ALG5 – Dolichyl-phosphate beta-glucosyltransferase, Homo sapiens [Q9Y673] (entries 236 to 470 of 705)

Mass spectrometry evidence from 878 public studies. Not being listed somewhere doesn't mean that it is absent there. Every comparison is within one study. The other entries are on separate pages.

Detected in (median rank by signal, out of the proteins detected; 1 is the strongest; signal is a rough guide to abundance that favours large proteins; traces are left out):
HUVEC | #2500 of 6500 (5 studies, 2000 to 3100)
NCI-H23 cells | #2400 of 6100 (2 studies, 2300 to 2500)
LS1034 cells | #2700 of 7900 (1 study)
HFE145 cells | #1500 of 2400 (1 study)
HFFF-TERT fibroblasts (Homo sapiens with human cytomegalovirus) | #2400 of 5800 (1 study)
aortic smooth muscle cells | #2200 of 5300 (1 study)
monocyte-derived mature dendritic cells (Homo sapiens with Human alphaherpesvirus 1) | #1900 of 3900 (1 study)
HAP1 cells | #2600 of 7100 (9 studies, middle half 2100 to 3000)
SK-N-BE(2)-C cells | #2100 of 4700 (1 study)
AML blasts | #2400 of 5800 (2 studies, 2100 to 2700)
tumor pericytes | #2300 of 5600 (1 study)
pelvis | #2300 of 5400 (1 study)
lymphoma cell lines | #3000 of 9100 (1 study)
H1299 cells | #2700 of 7500 (2 studies, 2400 to 3000)
astrocytes | #2300 of 5600 (1 study)
THP-1 cells | #2400 of 5900 (13 studies, middle half 1800 to 3200)
HFF-1 cells (Homo sapiens with Human betaherpesvirus 5) | #2200 of 5100 (1 study)
jejunal enterocytes | #2500 of 6200 (1 study)
jejunal mucosa | #2500 of 6400 (1 study)
urothelial tumoroids | #2000 of 3800 (1 study)
OV81.2 cells | #2700 of 7200 (1 study)
colorectal adenoma | #2300 of 5200 (2 studies, 1700 to 2900)
UPMD2 cells | #1800 of 3200 (1 study)
K562 cells | #2600 of 6500 (16 studies, middle half 2300 to 3000)
low-grade serous ovarian cancer cells | #1900 of 3400 (1 study)
NCI-H292 cells | #2500 of 6000 (1 study)
KG-1a cells | #2500 of 6000 (1 study)
RH36 cells | #2100 of 4300 (1 study)
OKF6/TERT1 cells | #2100 of 4100 (1 study)
glioblastoma cells | #2600 of 6800 (4 studies, 1900 to 3900)
SW620 cells | #2600 of 6800 (3 studies, 1700 to 3500)
HFF-1 cells | #2300 of 5400 (3 studies, 1800 to 3400)
HEK293T cells | #2500 of 6000 (30 studies, middle half 1900 to 3000)
monocyte-derived mature dendritic cells | #2000 of 3900 (1 study)
A549 cells (Homo sapiens with Simian adenovirus Y25 with Severe acute respiratory syndrome coronavirus 2) | #2600 of 6400 (1 study)
induced hepatocytes | #2500 of 5900 (1 study)
lung adenocarcinoma cells | #2700 of 7100 (2 studies, 2500 to 3000)
ME-1 cells | #2400 of 5800 (1 study)
mature monocyte-derived dendritic cells (Homo sapiens with human herpesvirus 1) | #2000 of 3800 (1 study)
OVCAR-8 cells | #2600 of 6300 (2 studies, 2400 to 2800)
A549 cells (Homo sapiens with Influenza B virus) | #2400 of 5300 (1 study)
pancreatic tumor | #2900 of 8200 (2 studies, 1900 to 4000)
GAMG cells | #2700 of 7000 (2 studies, 2200 to 3200)
MKL-1 cells (Homo sapiens with Merkel cell polyomavirus) | #2000 of 3900 (1 study)
MV4-11 cells | #2600 of 6300 (6 studies, 1400 to 3400)
HPNE cells | #2300 of 4900 (1 study)
pancreatic stroma | #2400 of 5300 (1 study)
blood platelets | #2000 of 3700 (2 studies, 1500 to 2400)
A549 cells | #2800 of 7100 (20 studies, middle half 2400 to 3300)
metastatic pancreatic ductal adenocarcinoma tumor | #2700 of 7000 (1 study)
myocardium | #2500 of 6000 (1 study)
enteroids | #2600 of 6300 (1 study)
peripheral blood leukocytes | #2100 of 4100 (1 study)
kidney tubulointerstitium | #2700 of 6800 (1 study)
WM239A cells | #2800 of 7200 (1 study)
NCI-H1568 cells | #2800 of 7200 (1 study)
meibomian gland carcinoma cells | #2000 of 3800 (1 study)
HCT116 cells | #2600 of 6300 (21 studies, middle half 2200 to 3300)
GP2d cells | #2600 of 6200 (1 study)
urothelial cells | #2900 of 7500 (1 study)
HT-1080 cells | #2400 of 5000 (5 studies, 2100 to 2600)
C3A cells | #2000 of 3400 (1 study)
mobilized peripheral blood CD34+ cells | #3100 of 8300 (1 study)
osteoblasts | #2800 of 7100 (1 study)
KYSE-270 cells | #3100 of 8300 (1 study)
NCI-H2030 cells | #2700 of 6200 (1 study)
peripheral blood AML blasts | #2500 of 5500 (1 study)
mesenchymal stem cells | #2300 of 4800 (4 studies, 1500 to 2600)
U1 cells (Homo sapiens with Human immunodeficiency virus 1) | #2700 of 6400 (1 study)
T-ALL cells | #2900 of 7500 (1 study)
urothelial cells (Homo sapiens with BK polyomavirus) | #2900 of 7500 (1 study)
fibroblastic foci | #1800 of 2700 (1 study)
kidney cortex | #2700 of 6200 (1 study)
BT-474 cells | #3000 of 7700 (2 studies, 2500 to 3500)
SCC-25 cells | #1900 of 3300 (1 study)
lung | #2900 of 7300 (4 studies, 2100 to 3300)
HL-60 cells | #2500 of 5500 (4 studies, 1300 to 2900)
LNCaP cells | #2700 of 6400 (4 studies, 1700 to 3000)
monocyte-derived mature dendritic cells (Homo sapiens with Human alphaherpesvirus 2) | #2100 of 3900 (1 study)
mature monocyte-derived dendritic cells (Homo sapiens with human herpesvirus 2) | #2100 of 3800 (1 study)
SaOS-2 cells | #2900 of 7000 (1 study)
myoblasts (Homo sapiens with Zika virus) | #2000 of 3300 (1 study)
SK-MEL-2 cells | #2800 of 6600 (1 study)
low-density neutrophils | #2000 of 3200 (1 study)
MEL202 R625G-DEG cells | #3100 of 7900 (1 study)
cancer cell lines | #2900 of 6900 (2 studies, 1900 to 3900)
EA.hy926 cells | #3100 of 7900 (2 studies, 2100 to 4100)
iPSC-derived cardiomyocytes | #3300 of 8800 (2 studies, 3100 to 3500)
thyroid gland | #2200 of 4100 (2 studies, 2000 to 2400)
BLM cells | #3100 of 7700 (1 study)
HK-2 cells | #2400 of 4600 (2 studies, 1600 to 3100)
Jurkat cells | #2900 of 6700 (12 studies, middle half 2300 to 4000)
peripheral blood leukemia cells | #2600 of 5600 (3 studies, 2500 to 2700)
Ewing sarcoma xenograft tumors (Homo sapiens with Mus musculus) | #2600 of 5600 (1 study)
trophectoderm stem cells | #1900 of 3000 (1 study)
craniopharyngioma | #2100 of 3600 (1 study)
SH-SY5Y cells | #3100 of 7500 (12 studies, middle half 2600 to 3700)
brain microvascular endothelial cells | #2900 of 6500 (2 studies, 2200 to 3500)
astrocytes (Homo sapiens with Human immunodeficiency virus 1 with Severe acute respiratory syndrome coronavirus 2) | #2600 of 5600 (1 study)
myoblasts | #2100 of 3400 (1 study)
olfactory neuroepithelial cells | #1900 of 2900 (1 study)
MDA-MB-231 cells | #2600 of 5300 (24 studies, middle half 2000 to 2900)
MelJuSo cells | #2900 of 6700 (1 study)
MIA PaCa-2 cells | #2800 of 6100 (7 studies, 2400 to 3600)
SU-DIPGXIII cells | #1800 of 2600 (1 study)
hepatocyte-like cells | #2000 of 3300 (1 study)
astrocytes (Homo sapiens with Severe acute respiratory syndrome coronavirus 2) | #2700 of 5600 (1 study)
HFFF-TERT fibroblasts | #3000 of 6900 (2 studies, 2800 to 3100)
myotubes | #2200 of 3700 (2 studies, 1400 to 3000)
MM.1S cells | #2700 of 5600 (8 studies, middle half 2200 to 3100)
A375 cells | #2800 of 6000 (10 studies, middle half 1800 to 3300)
HEL92.1.7 cells | #2700 of 5800 (1 study)
cytotrophoblast progenitor cells | #1900 of 2900 (1 study)
cervical squamous cell carcinoma cells | #2900 of 6300 (1 study)
blood neutrophils | #2300 of 4000 (7 studies, 1700 to 2500)
HFF cells infected with parasites (Toxoplasma gondii with Homo sapiens) | #2300 of 4000 (1 study)
HFFF-TERT fibroblasts (Homo sapiens with Vaccinia virus) | #3000 of 6900 (2 studies, 2800 to 3200)
anterior lens capsule | #2700 of 5500 (1 study)
head and neck squamous cell carcinoma tumor | #3500 of 9200 (1 study)
iPSC-derived neurons | #3000 of 6800 (6 studies, 2400 to 3900)
amniotic fluid cells | #1900 of 2700 (1 study)
CD34+ bone marrow cells | #2300 of 4100 (1 study)
BT-549 cells | #3000 of 7000 (3 studies, 2000 to 4000)
PNT1A cells | #2700 of 5300 (1 study)
organotypic epidermis | #3000 of 6700 (1 study)
HCT-15 cells | #2800 of 5900 (2 studies, 1500 to 4100)
A549-hACE2 cells (Homo sapiens with Severe acute respiratory syndrome coronavirus 2) | #3000 of 6700 (1 study)
LPS141 cells | #3000 of 6600 (1 study)
N/TERT keratinocytes | #2500 of 4700 (1 study)
PeTa cells | #2300 of 3700 (1 study)
A549-hACE2 cells | #3100 of 6700 (1 study)
AC16 cells | #3000 of 6500 (2 studies, 2800 to 3200)
T cells | #2500 of 4400 (5 studies, 1500 to 2500)
SIG-M5 cells | #2900 of 5800 (1 study)
breast | #3000 of 6600 (2 studies, 2700 to 3400)
SK-N-BE(2) cells | #3000 of 6600 (2 studies, 2300 to 3800)
DKFZ-BT66 cells | #2800 of 5700 (1 study)
muscle-tendon tissue | #2100 of 3000 (1 study)
adipose tissue mast cells | #2000 of 3000 (1 study)
CD4+CCR6+ T cells | #2700 of 5000 (1 study)
AsPC-1 cells | #2700 of 5300 (2 studies, 2400 to 3100)
SET-2 cells | #2900 of 5900 (1 study)
LGG275 astrocytoma cells | #2700 of 5300 (1 study)
SK-MEL-239 cells | #2600 of 4700 (1 study)
TEX cells | #3100 of 6800 (1 study)
urothelial tumor cells | #2300 of 3700 (1 study)
KM12 cells | #2800 of 5500 (2 studies, 2400 to 3200)
esophagus | #2900 of 5900 (2 studies, 2800 to 3000)
A431 cells | #3400 of 7900 (3 studies, 1900 to 3700)
pancreatic duct-like organoids | #2700 of 5200 (2 studies, 2700 to 2800)
RD cells | #3300 of 7700 (2 studies, 3100 to 3600)
pancreatic tumor epithelium | #2100 of 3200 (1 study)
breast tumor | #2900 of 5700 (2 studies, 1800 to 4000)
MAST109 cells | #3600 of 8700 (1 study)
colon mucosa | #2600 of 4600 (2 studies)
U-937 cells | #2900 of 5800 (5 studies, 2100 to 4000)
giant cell tumor of bone cells | #3200 of 7000 (1 study)
UPMM3 cells | #2200 of 3200 (1 study)
brainstem | #2500 of 4000 (1 study)
SCC61 cells | #2200 of 3300 (1 study)
RKO cells | #3100 of 6500 (4 studies, 2200 to 4500)
ERα-CALUX cells | #2700 of 4700 (1 study)
GSC456 glioblastoma stem cells | #3300 of 7000 (1 study)
OECM-1 cells | #3200 of 6700 (1 study)
testis | #2400 of 3900 (2 studies, 1100 to 3800)
KCNR cells | #3700 of 8700 (1 study)
pancreatic cancer cells | #3100 of 6300 (3 studies, 1400 to 4100)
BJ-5ta cells | #3100 of 6400 (1 study)
U-87 MG cells | #3400 of 7400 (3 studies, 620 to 3500)
fibroblasts (Homo sapiens with Murine respirovirus) | #3400 of 7300 (1 study)
LUHMES cells | #2700 of 4700 (2 studies, 2400 to 3000)
honeycomb cyst airway | #2300 of 3500 (1 study)
hepatic progenitor cells | #2300 of 3400 (1 study)
oral squamous cell carcinoma | #2700 of 4600 (1 study)
skin fibroblasts | #2700 of 4500 (6 studies, 1900 to 5200)
iPSC-derived astrocytes (Homo sapiens with JC polyomavirus) | #3500 of 7600 (1 study)
induced neurons | #3500 of 7600 (3 studies, 3300 to 4200)
SNU-387 cells | #3200 of 6300 (2 studies, 3000 to 3400)
iPSC-derived retinal pigment epithelium | #3500 of 7600 (1 study)
brain organoids (Homo sapiens with Oropouche virus) | #2900 of 5200 (1 study)
iPSC-derived microglia | #3300 of 6700 (2 studies)
induced pluripotent stem cells | #3500 of 7800 (12 studies, middle half 3100 to 4200)
LM2 cells | #3500 of 7400 (1 study)
IMR-90 cells | #3500 of 7500 (1 study)
3D bone model | #2300 of 3300 (1 study)
SKM-1 cells | #3100 of 6000 (1 study)
KG-1 cells | #3100 of 6000 (1 study)
Panc-1 cells | #3400 of 7200 (4 studies, 2800 to 4100)
cerebral organoids | #3400 of 7200 (4 studies, 3200 to 3600)
SiHa cells (Homo sapiens with Human papillomavirus type 16) | #2600 of 3900 (1 study)
skeletal muscle | #2800 of 4900 (2 studies, 2400 to 3300)
lentoid bodies | #3800 of 8700 (1 study)
U2OS cells | #3400 of 7000 (10 studies, middle half 3100 to 3800)
KBM-7 cells | #3500 of 7500 (1 study)
tumor | #3200 of 6200 (1 study)
SNU-423 cells | #3300 of 6600 (1 study)
intracellular in epithelial cells (Pseudomonas aeruginosa with Homo sapiens) | #2700 of 4200 (1 study)
OE33 cells | #3000 of 5500 (1 study)
trophectoderm-like cells | #3800 of 8600 (1 study)
colon | #2700 of 4400 (5 studies, 1300 to 3000)
COR-L24 cells | #3800 of 8500 (1 study)
WaGa cells (Homo sapiens with Merkel cell polyomavirus) | #2700 of 4200 (1 study)
T47D cells | #3100 of 5700 (4 studies, 2100 to 4400)
143B cells | #2800 of 4500 (1 study)
H460 cells | #3400 of 6500 (1 study)
embryoid bodies | #4000 of 9500 (1 study)
HepAD38 cells | #2700 of 4400 (1 study)
neutrophils | #3000 of 5000 (1 study)
SCC13 cells | #2800 of 4400 (1 study)
ovarian tumor | #3600 of 7300 (3 studies, 3200 to 4200)
A-498 cells | #3600 of 7400 (1 study)
neuroblastoma cells | #2600 of 3800 (1 study)
SK-BR-3 cells | #3100 of 5600 (1 study)
TIG-3 cells | #3400 of 6700 (1 study)
HFFF-TERT fibroblasts (Homo sapiens with Human betaherpesvirus 5) | #3500 of 7000 (2 studies, 2800 to 4200)
THP-1 cells (Homo sapiens with Semliki Forest virus) | #3000 of 4900 (1 study)
BT40 cells | #2900 of 4600 (1 study)
A549 cells (Homo sapiens with Human adenovirus C serotype 5) | #3200 of 5600 (1 study)
OCI-AML5 cells | #3300 of 5900 (1 study)
RS4;11 cells | #3200 of 5800 (1 study)
cortical organoids | #3000 of 4900 (2 studies, 2800 to 3200)
nasal mucosa | #2700 of 4000 (1 study)
NB4 cells | #3300 of 6000 (1 study)
heart left ventricle | #3200 of 5500 (3 studies, 1600 to 4600)
tonsil | #3000 of 5000 (1 study)
osteosarcoma cells | #3600 of 7100 (1 study)
Mast97 cells | #4000 of 8700 (1 study)
kidney tubules | #3000 of 5000 (1 study)
UT-7 cells | #3300 of 5900 (1 study)
coronary artery endothelial cells | #3000 of 4800 (1 study)
endothelial cells | #2800 of 4300 (1 study)
dermal lymphatic endothelial cells | #3000 of 4600 (1 study)
MDA-MB-415 cells | #2800 of 4000 (1 study)
SW1990 cells | #3700 of 7000 (1 study)
RPTEC/TERT1 cells | #2800 of 4000 (1 study)